Oryza sativa Os08g0191100 – Putative aconitate hydratase, cytoplasmic

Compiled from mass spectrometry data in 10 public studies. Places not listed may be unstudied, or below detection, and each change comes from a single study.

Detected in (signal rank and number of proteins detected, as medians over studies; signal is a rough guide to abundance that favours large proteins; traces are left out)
shoot (Oryza sativa with Rhizoctonia solani) | no. 52 of 4300 (1 study)
shoot | no. 55 of 4300 (1 study)
leaf (Oryza sativa with Magnaporthe oryzae) | no. 47 of 2300 (1 study)
seedling | no. 66 of 4200 (1 study)
seed | no. 140 of 6000 (1 study)
anther | no. 76 of 1700 (1 study)
leaf | no. 150 of 4500 (6 studies, 41 to 460)
cultured cells | no. 300 of 1900 (1 study)

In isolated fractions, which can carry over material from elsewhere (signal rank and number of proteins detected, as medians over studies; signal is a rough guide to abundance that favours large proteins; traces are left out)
shoot, extracellular vesicles | no. 260 of 3900 (1 study)
shoot, extracellular vesicles (Oryza sativa with Rhizoctonia solani) | no. 310 of 3300 (1 study)